## CG3164 CG3164, isoform B, Drosophila melanogaster [Q9VPJ9]

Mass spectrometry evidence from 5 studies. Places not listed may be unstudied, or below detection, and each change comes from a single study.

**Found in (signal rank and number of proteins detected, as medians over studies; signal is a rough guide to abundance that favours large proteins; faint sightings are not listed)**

S2R+ cells | rank 1200 of 4200 (1 study)
midgut | rank 810 of 1400 (1 study)
female reproductive tract | rank 900 of 1700 (1 study)
whole body | rank 1500 of 3100 (1 study)

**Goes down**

Drosophila S2R+ cells; Virilizer knockdown vs lacZ control knockdown: 1.5x (n=4)

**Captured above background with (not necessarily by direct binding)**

NeutrAvidin pull-downs of biotinylated proteins from fat body of Drosophila melanogaster larvae 0 h after wing imaginal disc ablation; cytosolic V5-TurboID vs lacZ without TurboID: 3.4x (n=3)
NeutrAvidin pull-downs of biotinylated proteins from fat body of non-ablated Drosophila melanogaster larvae, sampled at the 0 h time point; Golgi Mgat2-TurboID vs lacZ without TurboID: 2.2x (n=3)